PKM, Pyruvate kinase PKM in Homo sapiens (entries 1 to 290 of 1745)

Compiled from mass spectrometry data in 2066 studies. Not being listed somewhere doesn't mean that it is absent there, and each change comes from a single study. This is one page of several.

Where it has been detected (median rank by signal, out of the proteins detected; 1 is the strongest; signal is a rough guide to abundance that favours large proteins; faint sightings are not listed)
  placenta barrier model	rank 2 of 7000 (1 study)
  cultured breast cell line	rank 2 of 6900 (1 study)
  KM12C cells	rank 2 of 6800 (1 study)
  SeAx cells	rank 2 of 3500 (1 study)
  SW48 cells	rank 2 of 3400 (1 study)
  KM12SM cells	rank 3 of 6700 (1 study)
  H1792 cells	rank 2 of 2900 (1 study)
  1321N1 cells	rank 4 of 11000 (1 study)
  intrahepatic cholangiocarcinoma cell lines	rank 2 of 2700 (1 study)
  UMRC-2 cells	rank 2 of 2400 (1 study)
  SCaBER cells	rank 3 of 5400 (1 study)
  LM3 cells	rank 3 of 5300 (1 study)
  COR-L24 cells	rank 4 of 8500 (1 study)
  JJN-3 cells	rank 4 of 8400 (1 study)
  NCI-H292 cells	rank 2 of 2000 (1 study)
  TT cells	rank 4 of 8100 (1 study)
  LX-2 cells	rank 4 of 7300 (2 studies)
  SiHa cells (Homo sapiens with Human papillomavirus type 16)	rank 3 of 3900 (1 study)
  low-grade serous ovarian cancer cells	rank 3 of 3400 (1 study)
  low-density neutrophils	rank 3 of 3200 (1 study)
  neuroepithelial stem cells	rank 3 of 3200 (1 study)
  A549-ACE2 cells (Homo sapiens with Severe acute respiratory syndrome-related coronavirus)	rank 4 of 5700 (1 study)
  A549-ACE2 cells (Homo sapiens with Severe acute respiratory syndrome coronavirus 2)	rank 4 of 5700 (3 studies, 4 to 14)
  KM12L4a cells	rank 4 of 5600 (1 study)
  U251 cells	rank 4 of 5400 (3 studies, 2 to 10)
  H4 cells	rank 4 of 5100 (1 study)
  RPMI-8226 cells	rank 4 of 4900 (3 studies, 4 to 9)
  WM239A cells	rank 5 of 7200 (1 study)
  HSMM-C3 cells	rank 4 of 4100 (1 study)
  BJ-5ta cells	rank 5 of 6400 (1 study)
  limbal epithelial stem cells	rank 4 of 4100 (1 study)
  CFPAC-1 cells	rank 3 of 2300 (1 study)
  stem cell-derived cardiomyocyte aggregates	rank 4 of 4000 (1 study)
  Mono-Mac-6 cells	rank 5 of 6000 (1 study)
  HEK293 Flp-In cells	rank 6 of 8400 (1 study)
  HCCLM3 cells	rank 5 of 5800 (1 study)
  cultured cancer cells	rank 6 of 8300 (1 study)
  bone marrow stromal stem cells	rank 4 of 3700 (1 study)
  QH cells	rank 4 of 3500 (1 study)
  A431/CCKBR cells	rank 4 of 3500 (1 study)
  LN-229 cells	rank 3 of 2000 (2 studies, 2 to 4)
  Calu-3 cells (Homo sapiens with Severe acute respiratory syndrome coronavirus 2)	rank 6 of 7400 (4 studies, 4 to 18)
  myoblasts (Homo sapiens with Zika virus)	rank 4 of 3300 (1 study)
  LM2 cells	rank 6 of 7400 (1 study)
  retinal pigment epithelium	rank 6 of 7100 (1 study)
  SK-MEL-28 cells	rank 6 of 7000 (2 studies, 2 to 10)
  MFM223 and MDA-MB-231 cells	rank 6 of 6900 (1 study)
  A549-hACE2 cells	rank 6 of 6700 (1 study)
  HBEC3-KT cells	rank 5 of 4600 (1 study)
  A549 cells (Homo sapiens with Simian adenovirus Y25 with Severe acute respiratory syndrome coronavirus 2)	rank 6 of 6400 (1 study)
  enteroids	rank 6 of 6300 (1 study)
  HEK293A cells	rank 5 of 4400 (1 study)
  SCC13 cells	rank 5 of 4400 (1 study)
  HK-2 cells (Homo sapiens with Severe acute respiratory syndrome coronavirus 2)	rank 5 of 4300 (1 study)
  HPAF-II cells	rank 4 of 2700 (3 studies, 4 to 6)
  ML-2 cells	rank 6 of 5800 (1 study)
  HFFF-TERT fibroblasts (Homo sapiens with human cytomegalovirus)	rank 6 of 5800 (1 study)
  SiHa cells	rank 3 of 1400 (1 study)
  A549-ACE2 cells	rank 6 of 5700 (3 studies, 4 to 15)
  DLD-1 cells	rank 5 of 3800 (9 studies, middle half 4 to 9)
  intestinal epithelial cell monolayers	rank 6 of 5500 (1 study)
  meibomian gland carcinoma cells	rank 5 of 3800 (1 study)
  hTERT RPE-1 cells	rank 7 of 7100 (3 studies, 6 to 8)
  macrophages	rank 5 of 3600 (2 studies, 3 to 7)
  gingival fibroblasts (Homo sapiens with Human alphaherpesvirus 1)	rank 6 of 5200 (1 study)
  giant cell tumor of bone cells	rank 7 of 7000 (1 study)
  kidney tubular epithelial cells	rank 8 of 9200 (1 study)
  A673 cells	rank 6 of 5900 (2 studies, 2 to 11)
  CaOV3 cells	rank 6 of 5000 (1 study)
  ACHN cells	rank 5 of 3400 (1 study)
  A549-hACE2 cells (Homo sapiens with Severe acute respiratory syndrome coronavirus 2)	rank 7 of 6700 (1 study)
  NIH:OVCAR-3 cells	rank 6 of 4900 (1 study)
  Caki-2 cells	rank 4 of 2100 (2 studies, 3 to 5)
  N/TERT keratinocytes	rank 6 of 4700 (1 study)
  SK-N-SH cells (Homo sapiens with Severe acute respiratory syndrome coronavirus 2)	rank 6 of 4600 (1 study)
  HLE-B3 cells	rank 6 of 4600 (1 study)
  U-87 MG cells	rank 6 of 5200 (4 studies, 6 to 11)
  cancer-associated fibroblasts	rank 8 of 6700 (2 studies, 7 to 8)
  HPAC cells	rank 6 of 4300 (2 studies, 5 to 7)
  RPE1 cells	rank 5 of 3000 (6 studies, 4 to 20)
  olfactory neuroepithelial cells	rank 5 of 2900 (1 study)
  DKFZ-BT66 cells	rank 7 of 5700 (1 study)
  pluripotent stem cells	rank 7 of 5600 (1 study)
  tumor pericytes	rank 7 of 5600 (1 study)
  monocytes (Homo sapiens with Zika virus)	rank 5 of 2800 (1 study)
  memory T cells	rank 7 of 5500 (1 study)
  bronchial epithelial cells (Homo sapiens with Severe acute respiratory syndrome-related coronavirus)	rank 7 of 5400 (1 study)
  bronchial epithelial cells (Homo sapiens with Severe acute respiratory syndrome coronavirus 2)	rank 7 of 5400 (1 study)
  A549 cells (Homo sapiens with Influenza B virus)	rank 7 of 5300 (1 study)
  Hs 766T cells	rank 5 of 2700 (1 study)
  CHME3 cells	rank 6 of 3800 (1 study)
  H292 cells	rank 4 of 1700 (1 study)
  NCH82 cells	rank 5 of 2600 (1 study)
  Capan-2 cells	rank 6 of 3700 (2 studies, 3 to 9)
  HPDE cells	rank 5 of 2500 (1 study)
  LS1034 cells	rank 9 of 7900 (1 study)
  renal proximal tubular epithelial cells	rank 9 of 7500 (1 study)
  HUVEC-CS cells	rank 8 of 5900 (1 study)
  MM6 cells	rank 8 of 5900 (1 study)
  lymphoma cell lines	rank 10 of 9100 (1 study)
  RS4;11 cells	rank 8 of 5800 (1 study)
  ME-1 cells	rank 8 of 5800 (1 study)
  A1847 cells	rank 7 of 4400 (1 study)
  MKN cells	rank 5 of 2200 (1 study)
  prostate cancer organoids	rank 9 of 7100 (1 study)
  H226 cells	rank 6 of 3100 (1 study)
  MDA-MB-231-LM2 cells	rank 8 of 5600 (1 study)
  mesangial cells	rank 9 of 6800 (1 study)
  jejunal enteroids	rank 9 of 6700 (1 study)
  UPMM2 cells	rank 6 of 3000 (1 study)
  OECM-1 cells	rank 9 of 6700 (1 study)
  451Lu cells	rank 7 of 4000 (1 study)
  pericytes	rank 9 of 6500 (1 study)
  KURAMOCHI cells	rank 8 of 5100 (1 study)
  EA.hy926 cells	rank 10 of 7900 (2 studies, 7 to 13)
  A549 cells (Homo sapiens with Influenza A virus)	rank 10 of 7100 (4 studies, 2 to 35)
  SKOV3-IP1 cells	rank 9 of 6300 (1 study)
  MD55A3 cells	rank 10 of 7700 (1 study)
  293T cells (Homo sapiens with Severe acute respiratory syndrome coronavirus 2)	rank 10 of 7600 (1 study)
  KBM-7 cells	rank 10 of 7500 (1 study)
  ovarian clear cell carcinoma cells	rank 9 of 6100 (1 study)
  renal proximal tubular epithelial cells (Homo sapiens with BK polyomavirus)	rank 10 of 7500 (1 study)
  iPSC-derived microglia	rank 8 of 4800 (4 studies, 4 to 20)
  SKM-1 cells	rank 9 of 6000 (1 study)
  PC-3 and PC-3M cells	rank 6 of 2600 (1 study)
  HPNE cells	rank 6 of 2600 (2 studies)
  Hs68 cells	rank 4 of 1200 (1 study)
  pancreatic cancer cell lines	rank 7 of 3500 (1 study)
  PL-21 cells	rank 9 of 5700 (1 study)
  iPSC-derived myoblasts	rank 9 of 5700 (1 study)
  SW1990 cells	rank 10 of 7000 (1 study)
  DU145 cells	rank 10 of 6200 (2 studies, 5 to 14)
  Flp-In T-REx 293 cells	rank 11 of 8300 (1 study)
  AC16 cells (Homo sapiens with Severe acute respiratory syndrome coronavirus 2)	rank 8 of 4400 (1 study)
  dental pulp stem cells	rank 8 of 4400 (1 study)
  HFE cells	rank 5 of 1700 (1 study)
  JSQ-3 cells	rank 7 of 3300 (1 study)
  Ishikawa cells	rank 9 of 5400 (2 studies, 7 to 11)
  A-498 cells	rank 9 of 5300 (2 studies, 4 to 14)
  SK-MEL-2 cells	rank 10 of 6600 (1 study)
  OCI-Ly1 cells	rank 11 of 7900 (1 study)
  IGROV1 cells	rank 9 of 5200 (1 study)
  medulloblastoma	rank 11 of 7700 (2 studies, 5 to 17)
  SNU-C5 cells (Homo sapiens with Escherichia coli)	rank 12 of 9100 (1 study)
  cartilage chondrocytes	rank 7 of 3100 (1 study)
  iPSC-derived retinal pigment epithelium	rank 11 of 7600 (1 study)
  AsPC-1 cells	rank 8 of 4000 (3 studies, 4 to 11)
  astrocytes	rank 8 of 4000 (3 studies, 5 to 21)
  HT-1080 cells	rank 9 of 5000 (5 studies, 5 to 25)
  HFF-1 cells (Homo sapiens with Monkeypox virus)	rank 7 of 3000 (1 study)
  A549 cells	rank 10 of 6200 (33 studies, middle half 6 to 16)
  trophectoderm stem cells	rank 7 of 3000 (1 study)
  skin fibroblasts	rank 8 of 3900 (10 studies, middle half 6 to 10)
  ovarian tumor	rank 11 of 7300 (3 studies, 10 to 20)
  mature monocyte-derived dendritic cells (Homo sapiens with human herpesvirus 1)	rank 8 of 3800 (1 study)
  osteosarcoma cells	rank 11 of 7100 (1 study)
  GAMG cells	rank 11 of 7000 (2 studies, 8 to 14)
  bone marrow stromal cells	rank 7 of 2800 (2 studies, 4 to 10)
  HFFF-TERT fibroblasts	rank 11 of 6900 (2 studies)
  DKFZ-BT40 cells	rank 10 of 5600 (1 study)
  MCF10A cells	rank 9 of 4500 (10 studies, middle half 6 to 14)
  LS180 cells	rank 14 of 11000 (1 study)
  SNU-C5 cells	rank 12 of 8000 (1 study)
  RPTEC/TERT1 cells	rank 7 of 2700 (1 study)
  HD-MB03 cells	rank 9 of 4300 (2 studies, 1 to 17)
  hippocampal graft (Homo sapiens with Mus musculus)	rank 12 of 7600 (1 study)
  valve interstitial cells	rank 12 of 7600 (1 study)
  HFFF-TERT fibroblasts (Homo sapiens with Vaccinia virus)	rank 12 of 6900 (2 studies, 10 to 13)
  colon organoids	rank 8 of 3300 (3 studies, 6 to 9)
  choroid plexus organoids	rank 11 of 6300 (1 study)
  PC-3 cells	rank 10 of 5200 (11 studies, middle half 7 to 17)
  SUIT-2 cells	rank 7 of 2500 (1 study)
  OE19 cells	rank 8 of 3200 (1 study)
  PL45 cells	rank 7 of 2500 (1 study)
  KGN cells	rank 9 of 4100 (3 studies, 8 to 15)
  lymphoblastoid cells	rank 8 of 3600 (2 studies, 6 to 11)
  NCI-H1568 cells	rank 12 of 7200 (1 study)
  brainstem	rank 9 of 4000 (1 study)
  articular chondrocytes	rank 9 of 4000 (2 studies)
  MRC-5 cells (Homo sapiens with Simian adenovirus Y25 with Severe acute respiratory syndrome coronavirus 2)	rank 11 of 5900 (1 study)
  HAP1 cells	rank 12 of 7000 (12 studies, middle half 9 to 30)
  dermal fibroblasts	rank 10 of 5300 (10 studies, middle half 6 to 21)
  iPSC-derived cardiac cells	rank 12 of 6800 (1 study)
  SD-1 cells	rank 11 of 5700 (1 study)
  SU.86.86 cells	rank 13 of 7900 (1 study)
  NB1 cells	rank 14 of 8300 (2 studies, 13 to 14)
  ARPE-19 cells	rank 12 of 6600 (2 studies, 9 to 15)
  testicular peritubular cells	rank 8 of 2600 (2 studies, 7 to 8)
  143B cells	rank 10 of 4500 (1 study)
  low-grade serous ovarian carcinoma cell lines	rank 11 of 5500 (1 study)
  iPSC-derived macrophages	rank 10 of 4500 (4 studies, 3 to 24)
  Caco-2 cells	rank 10 of 4500 (7 studies, 5 to 49)
  A549 cells (Homo sapiens with Severe acute respiratory syndrome coronavirus 2)	rank 10 of 4100 (4 studies, 2 to 21)
  DAOY cells	rank 12 of 5900 (2 studies, 10 to 13)
  bronchial epithelial cells	rank 9 of 3600 (2 studies, 6 to 12)
  epithelial cells	rank 8 of 2900 (1 study)
  urothelial cells (Homo sapiens with BK polyomavirus)	rank 13 of 7500 (1 study)
  urothelial cells	rank 13 of 7500 (1 study)
  synovial fibroblasts	rank 7 of 2200 (3 studies, 3 to 160)
  SNU-387 cells	rank 12 of 6300 (2 studies, 10 to 14)
  PNT1A cells	rank 11 of 5300 (1 study)
  fibroblasts (Homo sapiens with Murine respirovirus)	rank 13 of 7300 (1 study)
  GP2d cells	rank 12 of 6200 (1 study)
  endometrial organoids	rank 5 of 1100 (1 study)
  myoblasts	rank 8 of 2700 (2 studies, 4 to 12)
  LP-1 cells	rank 14 of 8100 (1 study)
  ECRF24 cells	rank 9 of 3300 (1 study)
  OCI-AML5 cells	rank 12 of 5900 (1 study)
  EOL-1 cells	rank 12 of 5900 (1 study)
  organotypic epidermis	rank 13 of 6700 (1 study)
  cardiac fibroblasts	rank 9 of 3200 (2 studies, 7 to 11)
  WI-38 cells	rank 8 of 2500 (1 study)
  fibroblasts (Homo sapiens with human cytomegalovirus)	rank 13 of 6600 (1 study)
  A375 cells	rank 12 of 5600 (16 studies, middle half 6 to 21)
  HCC38 cells	rank 5 of 960 (1 study)
  Huh7 cells (Homo sapiens with SARS coronavirus)	rank 13 of 6500 (1 study)
  cholangiocytes	rank 14 of 7500 (1 study)
  OE33 cells	rank 11 of 4600 (2 studies, 9 to 13)
  U2OS cells	rank 12 of 5400 (17 studies, middle half 6 to 19)
  proximal tubular epithelial cells	rank 13 of 6400 (1 study)
  naive T cells	rank 12 of 5400 (1 study)
  Ewing sarcoma cells	rank 14 of 7300 (1 study)
  HFE145 cells	rank 8 of 2400 (1 study)
  H1299 cells	rank 14 of 7300 (3 studies, 3 to 30)
  HCC827 cells	rank 11 of 4500 (2 studies)
  B-ALL cells	rank 7 of 1800 (1 study)
  PANC-1 cells	rank 12 of 5300 (9 studies, middle half 10 to 24)
  OV81.2 cells	rank 14 of 7200 (1 study)
  SW480 and SW620 cells	rank 10 of 3700 (1 study)
  ovarian carcinoma	rank 11 of 4400 (1 study)
  MDA-MB-231 cells	rank 11 of 4300 (38 studies, middle half 7 to 22)
  pancreatic neuroendocrine neoplasm	rank 14 of 7000 (1 study)
  SUIT-2.028 cells	rank 7 of 1700 (1 study)
  PSN1 cells	rank 16 of 8900 (1 study)
  luminal progenitor cells	rank 13 of 5800 (1 study)
  pancreatic ductal adenocarcinoma xenograft (Homo sapiens with Mus musculus)	rank 9 of 2800 (1 study)
  iPSC-derived podocytes	rank 10 of 3400 (1 study)
  LPS141 cells	rank 14 of 6600 (1 study)
  MDA-MB-468 cells	rank 14 of 6200 (4 studies, 9 to 17)
  keratinocytes	rank 11 of 4100 (6 studies, 5 to 19)
  maternal-fetal contact region	rank 6 of 1200 (1 study)
  A549 cells (Homo sapiens with Human adenovirus C serotype 5)	rank 13 of 5600 (1 study)
  BT-20 cells	rank 14 of 6000 (2 studies, 6 to 21)
  SW480 cells	rank 14 of 6500 (9 studies, middle half 11 to 18)
  podocytes	rank 9 of 2700 (2 studies, 6 to 12)
  T2 cells	rank 12 of 4700 (1 study)
  HFF-1 cells	rank 12 of 4700 (4 studies, 7 to 16)
  CD8+ CAR-T cells	rank 14 of 6400 (1 study)
  monocyte-derived mature dendritic cells (Homo sapiens with Human alphaherpesvirus 2)	rank 11 of 3900 (1 study)
  BT-474 cells	rank 14 of 5800 (4 studies, 9 to 25)
  hESC-derived organoids	rank 15 of 7200 (1 study)
  293T cells	rank 13 of 5400 (2 studies, 12 to 14)
  HCT116 cells	rank 13 of 5300 (33 studies, middle half 8 to 15)
  aortic smooth muscle cells	rank 13 of 5300 (1 study)
  prostate tumor xenograft	rank 7 of 1500 (1 study)
  JHOC-5 cells	rank 15 of 6900 (2 studies, 7 to 23)
  HaCaT cells	rank 8 of 2200 (10 studies, middle half 4 to 13)
  HEL92.1.7 cells	rank 14 of 5800 (1 study)
  medulla oblongata	rank 10 of 2900 (1 study)
  MRC-5 cells	rank 11 of 3500 (3 studies, 10 to 16)
  dentate gyrus	rank 13 of 4900 (1 study)
  blood outgrowth endothelial cells	rank 17 of 8300 (1 study)
  OCI cells	rank 10 of 2900 (1 study)
  NT2-D1 cells	rank 13 of 4800 (1 study)
  Ewing sarcoma xenograft tumors (Homo sapiens with Mus musculus)	rank 14 of 5600 (1 study)
  iPSC-derived astrocytes	rank 16 of 6800 (4 studies, 9 to 28)
  3D bone model	rank 11 of 3300 (1 study)
  osteoblasts	rank 16 of 7100 (1 study)
  SW620 cells	rank 14 of 5000 (6 studies, 3 to 33)
  liver metastasis	rank 16 of 7000 (1 study)
  PANC-1 and stellate cell co-culture	rank 9 of 2200 (1 study)
  RC-K8 cells	rank 17 of 7800 (1 study)
  lentoid bodies	rank 18 of 8700 (1 study)
  KG-1 cells	rank 15 of 6000 (1 study)
  RKO cells	rank 14 of 5200 (9 studies, middle half 8 to 36)
  mature monocyte-derived dendritic cells (Homo sapiens with human herpesvirus 2)	rank 12 of 3800 (1 study)
  Flp-In 293 cells	rank 17 of 7700 (1 study)
  NCI-H929 cells	rank 18 of 8500 (1 study)
  H441 cells	rank 17 of 7600 (3 studies, 14 to 60)
  TIG-3 cells	rank 16 of 6700 (1 study)
  liver endothelial cells	rank 18 of 8400 (1 study)
  patient-derived tumoroids	rank 16 of 6600 (1 study)
  SK-OV-3 cells	rank 12 of 3400 (6 studies, 2 to 37)
  HFF-1 cells (Homo sapiens with Human betaherpesvirus 5)	rank 14 of 5100 (1 study)
  OVCAR-3 cells	rank 17 of 7300 (3 studies, 15 to 22)
  WPMY-1 cells	rank 11 of 3100 (1 study)
  NALM-6 cells	rank 18 of 8100 (1 study)
  WM-266-4 cells	rank 10 of 2500 (1 study)
  Panc 10.05 cells	rank 15 of 5500 (1 study)
  Calu-3 cells	rank 18 of 7400 (2 studies, 8 to 27)